**Mus musculus Rangap1 – Ran GTPase-activating protein 1 (entries 1 to 231 of 463)**

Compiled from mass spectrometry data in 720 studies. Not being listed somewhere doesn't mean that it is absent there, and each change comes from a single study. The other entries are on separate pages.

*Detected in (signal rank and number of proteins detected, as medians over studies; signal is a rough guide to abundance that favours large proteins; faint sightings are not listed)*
- E0771 cells  no. 120 of 6000 (1 study)
- B16-F10 cells  no. 180 of 7400 (1 study)
- NSC-34 cells  no. 200 of 6300 (1 study)
- reticulocytes  no. 120 of 2000 (1 study)
- embryo head  no. 290 of 7400 (1 study)
- CLU177 cells  no. 230 of 4100 (1 study)
- blood progenitor cells  no. 340 of 8300 (1 study)
- somites  no. 330 of 7500 (1 study)
- ML-1 cells  no. 340 of 7000 (1 study)
- anterior presomitic mesoderm  no. 360 of 7500 (1 study)
- head  no. 340 of 5800 (1 study)
- Ba/F3 cells  no. 320 of 4900 (3 studies, 270 to 660)
- cytotoxic T cells  no. 390 of 6600 (5 studies, 350 to 500)
- posterior presomitic mesoderm  no. 420 of 7400 (1 study)
- KP-1 cells  no. 300 of 3600 (1 study)
- KPK cells  no. 310 of 3700 (1 study)
- kidney medullary cells  no. 340 of 4200 (1 study)
- neocortex  no. 380 of 5100 (1 study)
- Neuro-2a cells  no. 410 of 5200 (4 studies, 230 to 680)
- MutuDC cells  no. 460 of 6400 (1 study)
- MH22a cells  no. 470 of 6300 (1 study)
- hepatoma cells  no. 550 of 8600 (1 study)
- N9 microglia  no. 490 of 6300 (1 study)
- tenocytes  no. 490 of 6200 (1 study)
- lung adenocarcinoma cells  no. 480 of 5500 (1 study)
- Pfa1 cells  no. 420 of 4100 (1 study)
- CD8+ T cells  no. 540 of 6500 (15 studies, middle half 380 to 800)
- LLC cells  no. 510 of 5500 (1 study)
- T-cell blasts  no. 440 of 4100 (1 study)
- MEF cells  no. 500 of 5100 (1 study)
- activated B cells  no. 620 of 7800 (2 studies, 450 to 780)
- B16 cells  no. 530 of 5600 (1 study)
- colon epithelium (Mus musculus with Citrobacter rodentium)  no. 570 of 6300 (1 study)
- lymph node T cells  no. 600 of 7000 (1 study)
- dendritic cells  no. 170 of 560 (1 study)
- blastocyst  no. 470 of 4200 (5 studies, 430 to 600)
- preCFU-E bone marrow progenitors  no. 480 of 4400 (1 study)
- embryonic stem cells  no. 520 of 4900 (26 studies, middle half 410 to 660)
- spermatogonia  no. 580 of 5900 (2 studies, 530 to 640)
- spinal cord neural stem cells  no. 560 of 5400 (1 study)
- mIMCD-3 cells  no. 560 of 5100 (2 studies, 530 to 590)
- C2C12 cells  no. 610 of 6100 (2 studies, 540 to 680)
- cortical astrocytes  no. 490 of 3900 (2 studies, 290 to 690)
- NIH-3T3 cells  no. 540 of 4600 (8 studies, middle half 470 to 1200)
- pancreatic epithelial cells  no. 600 of 5400 (1 study)
- naive CD8+ T cells  no. 560 of 4700 (2 studies, 460 to 660)
- fibroblasts  no. 650 of 6400 (2 studies, 490 to 820)
- Th2 cells  no. 700 of 7200 (2 studies, 610 to 780)
- spermatocytes  no. 700 of 7000 (1 study)
- neuroblastoma tumor  no. 770 of 8200 (2 studies, 460 to 1100)
- B cells  no. 670 of 6000 (3 studies, 630 to 1100)
- iKras PDAC cells  no. 630 of 5100 (1 study)
- femur  no. 690 of 6200 (1 study)
- BV-2 cells  no. 700 of 6100 (4 studies, 580 to 1300)
- bone marrow pro/pre-B cells  no. 580 of 4200 (1 study)
- immortalized bone marrow-derived macrophages  no. 610 of 4400 (5 studies, 520 to 1000)
- gastruloids  no. 650 of 5000 (1 study)
- lung fibroblasts  no. 780 of 7100 (1 study)
- forearm bone  no. 740 of 6400 (1 study)
- NCU10K cells  no. 560 of 3600 (1 study)
- neural stem cells  no. 590 of 4000 (3 studies, 190 to 1000)
- activated splenocytes  no. 660 of 5000 (1 study)
- cortical neurons (Mus musculus with West Nile virus)  no. 650 of 4800 (1 study)
- embryonic fibroblasts  no. 660 of 4800 (26 studies, middle half 390 to 810)
- pluripotent stem cells  no. 810 of 7000 (1 study)
- spleen T cells  no. 560 of 3300 (1 study)
- Hoxb8 progenitor cells  no. 670 of 4800 (1 study)
- MPC3 cells  no. 490 of 2500 (1 study)
- J774A.1 cells  no. 760 of 5900 (1 study)
- Pfa1 embryonic fibroblasts  no. 430 of 1900 (1 study)
- CT26 cells  no. 460 of 2100 (1 study)
- calvarial osteoblasts  no. 700 of 4800 (1 study)
- pelvis  no. 790 of 6100 (1 study)
- intestinal organoids  no. 680 of 4600 (3 studies, 670 to 1100)
- mini-oocytes  no. 790 of 6000 (1 study)
- retinal progenitor cells  no. 700 of 4700 (1 study)
- forebrain excitatory neurons  no. 700 of 4700 (1 study)
- CD4+ T cells  no. 800 of 6100 (9 studies, middle half 530 to 980)
- leukemia stem cells  no. 800 of 6100 (2 studies, 710 to 890)
- T cells  no. 730 of 5100 (4 studies, 560 to 830)
- hematopoietic stem cells  no. 740 of 5100 (2 studies, 540 to 930)
- orthotopic ovarian tumor  no. 320 of 930 (1 study)
- bEnd.3 cells  no. 760 of 5300 (2 studies, 510 to 1000)
- fetal liver HSPCs  no. 640 of 3800 (1 study)
- muscle satellite cells  no. 540 of 2700 (1 study)
- Th17 cells  no. 710 of 4600 (2 studies, 680 to 740)
- preMegE bone marrow progenitors  no. 690 of 4200 (1 study)
- embryonic cerebral cortex  no. 830 of 6200 (2 studies, 600 to 1100)
- neural progenitor cells  no. 520 of 2400 (3 studies, 460 to 580)
- primary myoblasts  no. 760 of 5000 (2 studies, 680 to 840)
- colon (Mus musculus with Citrobacter rodentium)  no. 730 of 4700 (1 study)
- peritoneal mast cells  no. 740 of 4700 (1 study)
- spleen B cells  no. 840 of 5900 (2 studies, 820 to 860)
- natural killer cells  no. 740 of 4600 (2 studies, 540 to 950)
- LM3 cells  no. 840 of 5800 (1 study)
- RAW264.7 cells (Mus musculus with Streptococcus suis)  no. 580 of 2800 (1 study)
- AML12 cells  no. 710 of 4100 (3 studies, 500 to 800)
- IMG microglial cells  no. 990 of 7700 (2 studies, 860 to 1100)
- Y1 cells  no. 650 of 3400 (1 study)
- immortalized macrophages  no. 660 of 3400 (2 studies, 280 to 1000)
- TtT/GF cells  no. 500 of 2000 (1 study)
- lung tumor-derived cells  no. 480 of 1800 (1 study)
- spleen  no. 900 of 6300 (12 studies, middle half 490 to 1100)
- AML cells  no. 850 of 5600 (1 study)
- MIN6 cells  no. 870 of 5600 (2 studies, 700 to 1000)
- tail tendon  no. 570 of 2300 (1 study)
- pericytes  no. 850 of 5000 (1 study)
- activated CD4+ T cells  no. 830 of 4600 (2 studies, 800 to 860)
- induced regulatory T cells  no. 750 of 3800 (1 study)
- pre-B cells  no. 670 of 3000 (2 studies, 400 to 940)
- cardiac outflow tract  no. 990 of 6200 (1 study)
- cancer-associated fibroblasts  no. 930 of 5500 (1 study)
- pancreatic cancer organoids  no. 900 of 5100 (1 study)
- colon epithelial cells  no. 880 of 4700 (5 studies, 200 to 1200)
- splenic red pulp macrophages  no. 1000 of 6400 (1 study)
- thymus  no. 1100 of 7800 (3 studies, 720 to 1200)
- bone marrow-derived macrophages  no. 920 of 5100 (11 studies, middle half 590 to 1500)
- small cell lung cancer cells  no. 990 of 5700 (1 study)
- calvaria  no. 880 of 4600 (1 study)
- skin fibroblasts  no. 960 of 5400 (1 study)
- spinal cord stem cell cultures  no. 920 of 4900 (1 study)
- macrophages  no. 980 of 5500 (2 studies, 920 to 1000)
- bone marrow monocytes  no. 850 of 4100 (1 study)
- spinal cord macrophages  no. 1200 of 8400 (1 study)
- LSK hematopoietic stem and progenitor cells  no. 520 of 1500 (1 study)
- bone marrow  no. 890 of 4400 (4 studies, 480 to 1400)
- peritoneal exudate cells  no. 930 of 4700 (1 study)
- Hoxb8-FL cells  no. 690 of 2600 (1 study)
- dentate gyrus  no. 940 of 4700 (1 study)
- muscle stem cells  no. 1000 of 5900 (2 studies, 1000 to 1100)
- muscle  no. 820 of 3500 (1 study)
- lens  no. 770 of 3100 (2 studies, 650 to 890)
- pancreatic cancer cells  no. 1200 of 7100 (1 study)
- lung tumor  no. 990 of 5000 (2 studies, 930 to 1100)
- microglia  no. 1100 of 5600 (10 studies, middle half 820 to 1300)
- inhibitory forebrain neurons  no. 880 of 3800 (1 study)
- CGR8 cells  no. 1100 of 6000 (1 study)
- ileum  no. 1100 of 6100 (1 study)
- marginal zone B cells  no. 1000 of 4900 (1 study)
- splenic marginal zone B cells  no. 1000 of 4900 (1 study)
- preosteoclasts  no. 1100 of 5600 (1 study)
- lymph node fibroblastic reticular cells  no. 760 of 2800 (1 study)
- lens fiber cells  no. 700 of 2300 (1 study)
- jejunum  no. 1100 of 5400 (3 studies, 1100 to 2300)
- hematopoietic progenitor cells  no. 1200 of 6600 (1 study)
- peritoneal macrophages  no. 1200 of 6800 (1 study)
- naive CD4+ T cells  no. 880 of 3500 (4 studies, 400 to 1800)
- full-grown oocytes  no. 860 of 3200 (2 studies, 820 to 890)
- midbrain  no. 1100 of 5100 (1 study)
- reprogrammed hepatocytes  no. 940 of 3800 (1 study)
- mast cells  no. 1200 of 6600 (1 study)
- testis  no. 1100 of 5500 (8 studies, middle half 1000 to 1300)
- Hepa 1-6 cells  no. 1200 of 6100 (2 studies, 800 to 1600)
- distal colon  no. 1200 of 6000 (1 study)
- glomeruli  no. 1500 of 9700 (1 study)
- dentate gyrus granule cell layer  no. 940 of 3700 (1 study)
- paw skin  no. 1300 of 6900 (2 studies, 1100 to 1400)
- gastric epithelial cells  no. 1000 of 4400 (1 study)
- proximal colon  no. 1200 of 5900 (1 study)
- liver sinusoidal endothelial cells  no. 1300 of 6500 (1 study)
- primary neurons  no. 1500 of 9200 (1 study)
- astrocytes  no. 1300 of 6800 (2 studies, 1300 to 1400)
- γδT17 cells  no. 1300 of 6100 (1 study)
- thalamus  no. 1500 of 8800 (1 study)
- cortical projection neurons  no. 610 of 1400 (1 study)
- podocytes  no. 1200 of 5500 (2 studies, 740 to 1700)
- RAW264.7 cells  no. 1100 of 4900 (5 studies, 760 to 1500)
- Hoxb8-derived macrophages  no. 1200 of 5100 (2 studies, 1000 to 1300)
- GT1-7 cells  no. 990 of 3700 (1 study)
- lineage-negative bone marrow cells  no. 1000 of 4000 (1 study)
- BMA3.1A7 cells  no. 1200 of 5500 (1 study)
- 8-cell embryo  no. 810 of 2400 (3 studies, 790 to 1000)
- dorsal root ganglion  no. 1500 of 7900 (3 studies, 1200 to 2100)
- RIL-175 cells  no. 730 of 1900 (1 study)
- mammary tumor cells  no. 880 of 2800 (2 studies, 240 to 1500)
- splenic CD4+ T cells  no. 690 of 1700 (1 study)
- pancreatic islets  no. 1300 of 5900 (5 studies, 1200 to 1600)
- activated T cells  no. 810 of 2300 (1 study)
- cortical cultures  no. 1100 of 4200 (1 study)
- cortical neurons  no. 1300 of 5500 (7 studies, 700 to 1500)
- hippocampal CA pyramidal cell layer  no. 1100 of 3800 (1 study)
- small intestine  no. 1400 of 6000 (2 studies, 1100 to 1700)
- ovary  no. 1500 of 6900 (2 studies, 1300 to 1600)
- morula  no. 870 of 2400 (4 studies, 580 to 1200)
- cortical cultures (Mus musculus with Human alphaherpesvirus 1)  no. 1100 of 4100 (1 study)
- intestine  no. 1400 of 6000 (4 studies, 950 to 1700)
- neural retina  no. 1400 of 6200 (2 studies, 1300 to 1600)
- prefrontal cortex  no. 1400 of 5600 (4 studies, 910 to 1700)
- large intestine  no. 1600 of 7300 (1 study)
- frontal cortex  no. 1400 of 5400 (2 studies, 760 to 2000)
- forepaw  no. 1100 of 3500 (1 study)
- Paneth cells  no. 1300 of 4600 (1 study)
- back skin dermis  no. 810 of 1900 (1 study)
- Paneth cells (Mus musculus with Salmonella enterica)  no. 1300 of 4600 (1 study)
- hepatocytes  no. 1400 of 5300 (4 studies, 700 to 1900)
- back skin  no. 1100 of 3600 (1 study)
- intestinal epithelial cells  no. 1600 of 7300 (1 study)
- lung neutrophils  no. 1200 of 4000 (2 studies, 1100 to 1300)
- hypothalamus  no. 1500 of 6200 (6 studies, 980 to 2200)
- hippocampal neurons  no. 1600 of 7300 (2 studies, 1500 to 1700)
- alveolar macrophages  no. 1200 of 4000 (1 study)
- cerebral microvessels  no. 920 of 2300 (1 study)
- liver endothelial cells  no. 1200 of 4100 (1 study)
- granulosa cells  no. 1100 of 3200 (1 study)
- cultured microglia  no. 1700 of 7000 (1 study)
- ventral tegmental area  no. 1100 of 3200 (1 study)
- forebrain  no. 1700 of 7600 (1 study)
- small intestine epithelium  no. 1300 of 4200 (2 studies, 1100 to 1500)
- kidney glomerulus  no. 1900 of 8800 (1 study)
- EpH4 cells  no. 870 of 1800 (1 study)
- bone marrow-derived dendritic cells  no. 1100 of 2900 (2 studies, 900 to 1300)
- diaphragm  no. 1600 of 6100 (1 study)
- primary hepatocytes  no. 1500 of 4900 (2 studies, 1200 to 1700)
- glomerular endothelial cells  no. 1300 of 4000 (1 study)
- bone marrow inflammatory monocytes  no. 1700 of 6700 (1 study)
- ear dermis  no. 930 of 2000 (1 study)
- embryo  no. 1500 of 5400 (2 studies, 380 to 2700)
- 4-cell embryo  no. 1300 of 3600 (2 studies, 1100 to 1400)
- late 2-cell embryo  no. 1500 of 5200 (2 studies)
- blood basophils  no. 1300 of 3700 (1 study)
- synovial fluid  no. 950 of 2000 (1 study)
- kidney tubules  no. 1700 of 6100 (2 studies, 1500 to 1900)
- bone marrow neutrophils  no. 1400 of 4000 (3 studies, 700 to 2000)
- round spermatids  no. 1700 of 6100 (2 studies, 1300 to 2100)
- stomach  no. 1900 of 7700 (3 studies, 1600 to 2500)
- gonadal adipose tissue  no. 1800 of 6400 (1 study)
- corpus callosum  no. 1600 of 5100 (2 studies, 1500 to 1700)
- cerebellum  no. 1700 of 5500 (9 studies, middle half 1400 to 1900)
- C2C12 myotubes  no. 1400 of 3800 (3 studies, 770 to 2300)
- monocytic MDSCs  no. 970 of 1900 (1 study)
- alveolar type 2 cells  no. 1400 of 3700 (1 study)